== Plasma free fatty acids after phenylhydrazine in mice on a fat-free diet ==

Mice were fed a fatty acid deficient diet for 4 weeks. They then received either a single 1 mg dose of phenylhydrazine or a mock injection, and plasma was collected three days later. Phenylhydrazine causes oxidative hemolysis and stress erythropoiesis. Removing dietary fat limits external sources of fatty acids, which helps show whether candidate ligands of the nuclear receptor RXRA are made by the body itself.

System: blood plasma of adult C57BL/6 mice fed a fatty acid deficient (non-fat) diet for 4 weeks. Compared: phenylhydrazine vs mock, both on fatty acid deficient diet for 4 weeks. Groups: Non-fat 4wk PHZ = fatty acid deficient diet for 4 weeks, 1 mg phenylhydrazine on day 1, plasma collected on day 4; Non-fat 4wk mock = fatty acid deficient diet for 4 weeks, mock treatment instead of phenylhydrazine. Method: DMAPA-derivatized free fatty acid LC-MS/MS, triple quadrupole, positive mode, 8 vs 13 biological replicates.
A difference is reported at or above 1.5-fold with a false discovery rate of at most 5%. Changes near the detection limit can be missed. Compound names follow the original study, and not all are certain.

Of 23 compounds compared, 2 were higher and 1 lower in “Non-fat 4wk PHZ” than in “Non-fat 4wk mock”.

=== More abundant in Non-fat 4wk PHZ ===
Compound,Fold change
FA 24:6,1.7-fold
FA 24:5,1.7-fold

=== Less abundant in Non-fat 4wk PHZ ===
Metabolite,Fold change
FA 24:3,1.7-fold

The two fatty acids that rose, 24:5 and 24:6, are very-long-chain polyunsaturated intermediates. They are formed by elongation and desaturation, and peroxisomal shortening then converts 24:6 to docosahexaenoic acid. 24:5 is the species the study proposes as a natural RXRA ligand. 24:3 fell.